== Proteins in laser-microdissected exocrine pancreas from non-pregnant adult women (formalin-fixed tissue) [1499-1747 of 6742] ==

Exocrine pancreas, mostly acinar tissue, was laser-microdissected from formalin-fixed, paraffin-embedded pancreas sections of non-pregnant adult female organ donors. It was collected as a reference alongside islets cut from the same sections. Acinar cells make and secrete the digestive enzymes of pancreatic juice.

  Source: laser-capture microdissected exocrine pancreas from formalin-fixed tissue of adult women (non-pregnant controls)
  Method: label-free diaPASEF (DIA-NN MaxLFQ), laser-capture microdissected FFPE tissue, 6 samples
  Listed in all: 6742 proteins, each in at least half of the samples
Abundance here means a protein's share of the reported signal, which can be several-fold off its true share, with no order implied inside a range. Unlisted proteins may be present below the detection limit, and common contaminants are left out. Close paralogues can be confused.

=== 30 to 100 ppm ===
Gene name	Accession	Protein
AARSD1	Q9BTE6	Alanyl-tRNA editing protein Aarsd1
AASDHPPT	Q9NRN7	L-aminoadipate-semialdehyde dehydrogenase-phosphopantetheinyl transferase
ABHD11	Q8NFV4	sn-1-specific diacylglycerol lipase ABHD11
ACBD3	Q9H3P7	Golgi resident protein GCP60
ACIN1	Q9UKV3	Apoptotic chromatin condensation inducer in the nucleus
ACOT9	Q9Y305	Acyl-coenzyme A thioesterase 9, mitochondrial
ACSL1	P33121	Long-chain-fatty-acid--CoA ligase 1
ADSL	P30566	Adenylosuccinate lyase
AGL	P35573	Glycogen debranching enzyme
AHSA1	O95433	Activator of 90 kDa heat shock protein ATPase homolog 1
ALDH1L1	O75891	Cytosolic 10-formyltetrahydrofolate dehydrogenase
ALG12	Q9BV10	Dol-P-Man:Man(7)GlcNAc(2)-PP-Dol alpha-1,6-mannosyltransferase
ALG13	Q9NP73	UDP-N-acetylglucosamine transferase subunit ALG13
ALG6	Q9Y672	Dolichyl pyrophosphate Man9GlcNAc2 alpha-1,3-glucosyltransferase
ALOX5AP	P20292	Arachidonate 5-lipoxygenase-activating protein
AMPD2	Q01433	AMP deaminase 2
ANK3	Q12955	Ankyrin-3
AP1M1	Q9BXS5	AP-1 complex subunit mu-1
AP2A1	O95782	AP-2 complex subunit alpha-1
AP2A2	O94973	AP-2 complex subunit alpha-2
APOO	Q9BUR5	MICOS complex subunit MIC26
AQP1	P29972	Aquaporin-1
ARHGAP18	Q8N392	Rho GTPase-activating protein 18
ARL8A	Q96BM9	ADP-ribosylation factor-like protein 8A
ATP13A1	Q9HD20	Endoplasmic reticulum transmembrane helix translocase
ATP2B1	P20020	Plasma membrane calcium-transporting ATPase 1
BCKDK	O14874	Branched-chain alpha-ketoacid dehydrogenase kinase
BCLAF1	Q9NYF8	Bcl-2-associated transcription factor 1
BDH2	Q9BUT1	Dehydrogenase/reductase SDR family member 6
C11orf68	Q9H3H3	UPF0696 protein C11orf68
CA4	P22748	Carbonic anhydrase 4
CALD1	Q05682	Caldesmon
CAMK2D	Q13557	Calcium/calmodulin-dependent protein kinase type II subunit delta
CBR4	Q8N4T8	3-oxoacyl-[acyl-carrier-protein] reductase
CC2D1A	Q6P1N0	Coiled-coil and C2 domain-containing protein 1A
CCDC124	Q96CT7	Coiled-coil domain-containing protein 124
CCDC86	Q9H6F5	Coiled-coil domain-containing protein 86
CCDC9	Q9Y3X0	Coiled-coil domain-containing protein 9
CCDC90B	Q9GZT6	Coiled-coil domain-containing protein 90B, mitochondrial
CD34	P28906	Hematopoietic progenitor cell antigen CD34
CD99	P14209	CD99 antigen
CDIPT	O14735	CDP-diacylglycerol--inositol 3-phosphatidyltransferase
CGN	Q9P2M7	Cingulin
CHMP4B	Q9H444	Charged multivesicular body protein 4b
CLCC1	Q96S66	Chloride channel CLIC-like protein 1
CLDN3	O15551	Claudin-3
CLINT1	Q14677	Clathrin interactor 1
CLPP	Q16740	ATP-dependent Clp protease proteolytic subunit, mitochondrial
CNP	P09543	2',3'-cyclic-nucleotide 3'-phosphodiesterase
COA3	Q9Y2R0	Cytochrome c oxidase assembly factor 3 homolog, mitochondrial
COL5A2	P05997	Collagen alpha-2(V) chain
COPS2	P61201	COP9 signalosome complex subunit 2
CORO1C	Q9ULV4	Coronin-1C
CPQ	Q9Y646	Carboxypeptidase Q
CPSF6	Q16630	Cleavage and polyadenylation specificity factor subunit 6
CPT1A	P50416	Carnitine O-palmitoyltransferase 1, liver isoform
CRIP2	P52943	Cysteine-rich protein 2
CRKL	P46109	Crk-like protein
CTBP2	P56545	C-terminal-binding protein 2
CTR9	Q6PD62	RNA polymerase-associated protein CTR9 homolog
CTSC	P53634	Dipeptidyl peptidase 1
CTSZ	Q9UBR2	Cathepsin Z
CZIB	Q9NWV4	CXXC motif containing zinc binding protein
DAZAP1	Q96EP5	DAZ-associated protein 1
DCTN1	Q14203	Dynactin subunit 1
DDX21	Q9NR30	Nucleolar RNA helicase 2
DDX23	Q9BUQ8	Probable ATP-dependent RNA helicase DDX23
DDX46	Q7L014	Probable ATP-dependent RNA helicase DDX46
DIABLO	Q9NR28	Diablo IAP-binding mitochondrial protein
DOCK7	Q96N67	Dedicator of cytokinesis protein 7
DRG2	P55039	Developmentally-regulated GTP-binding protein 2
ECHDC2	Q86YB7	Enoyl-CoA hydratase domain-containing protein 2, mitochondrial
ECHDC3	Q96DC8	Enoyl-CoA hydratase domain-containing protein 3, mitochondrial
ECI2	O75521	Enoyl-CoA delta isomerase 2
EFTUD2	Q15029	116 kDa U5 small nuclear ribonucleoprotein component
EIF2B2	P49770	Translation initiation factor eIF2B subunit beta
EIF2B4	Q9UI10	Translation initiation factor eIF2B subunit delta
ELMOD2	Q8IZ81	ELMO domain-containing protein 2
EMC8	O43402	ER membrane protein complex subunit 8
EMD	P50402	Emerin
ENOPH1	Q9UHY7	Enolase-phosphatase E1
EPB41L2	O43491	Band 4.1-like protein 2
ERH	P84090	Enhancer of rudimentary homolog
ERI3	O43414	ERI1 exoribonuclease 3
ESRP1	Q6NXG1	Epithelial splicing regulatory protein 1
ESYT1	Q9BSJ8	Extended synaptotagmin-1
FAM98A	Q8NCA5	Protein FAM98A
FDXR	P22570	NADPH:adrenodoxin oxidoreductase, mitochondrial
FGB	P02675	Fibrinogen beta chain
FGL1	Q08830	Fibrinogen-like protein 1
FIS1	Q9Y3D6	Mitochondrial fission 1 protein
FKBP5	Q13451	Peptidyl-prolyl cis-trans isomerase FKBP5
FLOT2	Q14254	Flotillin-2
FNTA	P49354	Protein farnesyltransferase/geranylgeranyltransferase type-1 subunit alpha
FUBP3	Q96I24	Far upstream element-binding protein 3
FUCA1	P04066	Tissue alpha-L-fucosidase
FXR1	P51114	RNA-binding protein FXR1
GALNT2	Q10471	Polypeptide N-acetylgalactosaminyltransferase 2
GBE1	Q04446	1,4-alpha-glucan-branching enzyme
GCG	P01275	Pro-glucagon
GFM1	Q96RP9	Elongation factor G, mitochondrial
GIMAP4	Q9NUV9	GTPase IMAP family member 4
GLB1	P16278	Beta-galactosidase
GLG1	Q92896	Golgi apparatus protein 1
GLUL	P15104	Glutamine synthetase
GMFB	P60983	Glia maturation factor beta
GNA13	Q14344	Guanine nucleotide-binding protein subunit alpha-13
GNL3	Q9BVP2	Guanine nucleotide-binding protein-like 3
GORASP2	Q9H8Y8	Golgi reassembly-stacking protein 2
GSTA1	P08263	Glutathione S-transferase A1
GYG1	P46976	Glycogenin-1
HAAO	P46952	3-hydroxyanthranilate 3,4-dioxygenase
HDDC2	Q7Z4H3	5'-deoxynucleotidase HDDC2
HEBP2	Q9Y5Z4	Heme-binding protein 2
HKDC1	Q2TB90	Hexokinase HKDC1
HYI	Q5T013	Putative hydroxypyruvate isomerase
IBA57	Q5T440	Iron-sulfur cluster assembly factor IBA57, mitochondrial
IDH3B	O43837	Isocitrate dehydrogenase [NAD] subunit beta, mitochondrial
IGKV3-20	P01619	Immunoglobulin kappa variable 3-20
ILVBL	A1L0T0	2-hydroxyacyl-CoA lyase 2
IPO7	O95373	Importin-7
ITGB4	P16144	Integrin beta-4
KTN1	Q86UP2	Kinectin
LAMA1	P25391	Laminin subunit alpha-1
LLGL2	Q6P1M3	LLGL scribble cell polarity complex component 2
LPP	Q93052	Lipoma-preferred partner
LSS	P48449	Lanosterol synthase
LTF	P02788	Lactotransferrin
LYPLA2	O95372	Acyl-protein thioesterase 2
MAP2K1	Q02750	Dual specificity mitogen-activated protein kinase kinase 1
MBOAT7	Q96N66	Membrane-bound acylglycerophosphatidylinositol O-acyltransferase MBOAT7
MCFD2	Q8NI22	Multiple coagulation factor deficiency protein 2
MESD	Q14696	LRP chaperone MESD
MGAT1	P26572	Alpha-1,3-mannosyl-glycoprotein 2-beta-N-acetylglucosaminyltransferase
MGST1	P10620	Microsomal glutathione S-transferase 1
MIA3	Q5JRA6	Transport and Golgi organization protein 1 homolog
MINPP1	Q9UNW1	Multiple inositol polyphosphate phosphatase 1
MNDA	P41218	Myeloid cell nuclear differentiation antigen
MPI	P34949	Mannose-6-phosphate isomerase
MTCH1	Q9NZJ7	Mitochondrial carrier homolog 1
MYCBP	Q99417	c-Myc-binding protein
MYO1D	O94832	Unconventional myosin-Id
MYO6	Q9UM54	Unconventional myosin-VI
NAP1L1	P55209	Nucleosome assembly protein 1-like 1
NAPRT	Q6XQN6	Nicotinate phosphoribosyltransferase
NASP	P49321	Nuclear autoantigenic sperm protein
NDUFC2	O95298	NADH dehydrogenase [ubiquinone] 1 subunit C2
NENF	Q9UMX5	Neudesin
NHLRC2	Q8NBF2	NHL repeat-containing protein 2
NHP2	Q9NX24	H/ACA ribonucleoprotein complex subunit 2
NIPSNAP3A	Q9UFN0	Protein NipSnap homolog 3A
NNMT	P40261	Nicotinamide N-methyltransferase
NOLC1	Q14978	Nucleolar and coiled-body phosphoprotein 1
NQO2	P16083	Ribosyldihydronicotinamide dehydrogenase [quinone]
NUCB1	Q02818	Nucleobindin-1
OCLN	Q16625	Occludin
ODR4	Q5SWX8	Protein odr-4 homolog
PACS1	Q6VY07	Phosphofurin acidic cluster sorting protein 1
PAIP2B	Q9ULR5	Polyadenylate-binding protein-interacting protein 2B
PALS2	Q9NZW5	Protein PALS2
PARVA	Q9NVD7	Alpha-parvin
PBDC1	Q9BVG4	Protein PBDC1
PCNP	Q8WW12	PEST proteolytic signal-containing nuclear protein
PDIA5	Q14554	Protein disulfide-isomerase A5
PDXP	Q96GD0	Chronophin
PFAS	O15067	Phosphoribosylformylglycinamidine synthase
PFDN6	O15212	Prefoldin subunit 6
PHF5A	Q7RTV0	PHD finger-like domain-containing protein 5A
PICALM	Q13492	Phosphatidylinositol-binding clathrin assembly protein
PITHD1	Q9GZP4	PITH domain-containing protein 1
PLVAP	Q9BX97	Plasmalemma vesicle-associated protein
PPCS	Q9HAB8	Phosphopantothenate--cysteine ligase
PPM1F	P49593	Protein phosphatase 1F
PPME1	Q9Y570	Protein phosphatase methylesterase 1
PPP1CB	P62140	Serine/threonine-protein phosphatase PP1-beta catalytic subunit
PPP1R12A	O14974	Protein phosphatase 1 regulatory subunit 12A
PRAF2	O60831	PRA1 family protein 2
PRKACA	P17612	cAMP-dependent protein kinase catalytic subunit alpha
PRPF8	Q6P2Q9	Pre-mRNA-processing-splicing factor 8
PRPS1	P60891	Ribose-phosphate pyrophosphokinase 1
PRPSAP2	O60256	Phosphoribosyl pyrophosphate synthase-associated protein 2
PSMD7	P51665	26S proteasome non-ATPase regulatory subunit 7
PTER	Q96BW5	N-acetyltaurine hydrolase
PTRH2	Q9Y3E5	Peptidyl-tRNA hydrolase 2, mitochondrial
RAB21	Q9UL25	Ras-related protein Rab-21
RAB35	Q15286	Ras-related protein Rab-35
RABL3	Q5HYI8	Rab-like protein 3
RAD23A	P54725	UV excision repair protein RAD23 homolog A
RANBP1	P43487	Ran-specific GTPase-activating protein
RBBP9	O75884	Serine hydrolase RBBP9
RBM47	A0AV96	RNA-binding protein 47
RIC8A	Q9NPQ8	Chaperone Ric-8A
RIDA	P52758	2-iminobutanoate/2-iminopropanoate deaminase
RPF2	Q9H7B2	Ribosome production factor 2 homolog
RTN3	O95197	Reticulon-3
RUFY1	Q96T51	RUN and FYVE domain-containing protein 1
SARS2	Q9NP81	Serine--tRNA ligase, mitochondrial
SCO1	O75880	Protein SCO1 homolog, mitochondrial
SEC24B	O95487	Protein transport protein Sec24B
SELENOH	Q8IZQ5	Selenoprotein H
SEPTIN9	Q9UHD8	Septin-9
SF3B6	Q9Y3B4	Splicing factor 3B subunit 6
SFXN1	Q9H9B4	Sideroflexin-1
SFXN3	Q9BWM7	Sideroflexin-3
SGSH	P51688	N-sulphoglucosamine sulphohydrolase
SH3GL2	Q99962	Endophilin-A1
SHTN1	A0MZ66	Shootin-1
SKIC3	Q6PGP7	Superkiller complex protein 3
SLC44A2	Q8IWA5	Choline transporter-like protein 2
SLIRP	Q9GZT3	SRA stem-loop-interacting RNA-binding protein, mitochondrial
SMAD2	Q15796	Mothers against decapentaplegic homolog 2
SMAP1	Q8IYB5	Stromal membrane-associated protein 1
SMARCA5	O60264	SWI/SNF-related matrix-associated actin-dependent regulator of chromatin subfamily A member 5
SNX12	Q9UMY4	Sorting nexin-12
SPAG9	O60271	C-Jun-amino-terminal kinase-interacting protein 4
SPRYD4	Q8WW59	SPRY domain-containing protein 4
SRC	P12931	Proto-oncogene tyrosine-protein kinase Src
SRRT	Q9BXP5	Serrate RNA effector molecule homolog
STX1A	Q16623	Syntaxin-1A
STX7	O15400	Syntaxin-7
SUCLA2	Q9P2R7	Succinate--CoA ligase [ADP-forming] subunit beta, mitochondrial
SUMF2	Q8NBJ7	Inactive C-alpha-formylglycine-generating enzyme 2
SYTL1	Q8IYJ3	Synaptotagmin-like protein 1
TC2N	Q8N9U0	Tandem C2 domains nuclear protein
TCEA1	P23193	Transcription elongation factor A protein 1
TCERG1	O14776	Transcription elongation regulator 1
TGM2	P21980	Protein-glutamine gamma-glutamyltransferase 2
THBS1	P07996	Thrombospondin-1
TMEM147	Q9BVK8	BOS complex subunit TMEM147
TMX2	Q9Y320	Thioredoxin-related transmembrane protein 2
TNKS1BP1	Q9C0C2	182 kDa tankyrase-1-binding protein
TNPO1	Q92973	Transportin-1
TP53RK	Q96S44	EKC/KEOPS complex subunit TP53RK
TPM1	P09493	Tropomyosin alpha-1 chain
TRIM25	Q14258	E3 ubiquitin/ISG15 ligase TRIM25
TSN	Q15631	Translin
TTLL12	Q14166	Tubulin--tyrosine ligase-like protein 12
TWF1	Q12792	Twinfilin-1
UBA6	A0AVT1	Ubiquitin-like modifier-activating enzyme 6
UBTF	P17480	Nucleolar transcription factor 1
UBXN4	Q92575	UBX domain-containing protein 4
UCHL1	P09936	Ubiquitin carboxyl-terminal hydrolase isozyme L1
UMPS	P11172	Uridine 5'-monophosphate synthase
VPS13C	Q709C8	Intermembrane lipid transfer protein VPS13C
VPS4A	Q9UN37	Vacuolar protein sorting-associated protein 4A
WDR36	Q8NI36	WD repeat-containing protein 36
YIPF4	Q9BSR8	Protein YIPF4
ZMPSTE24	O75844	CAAX prenyl protease 1 homolog
ZNRD2	O60232	Protein ZNRD2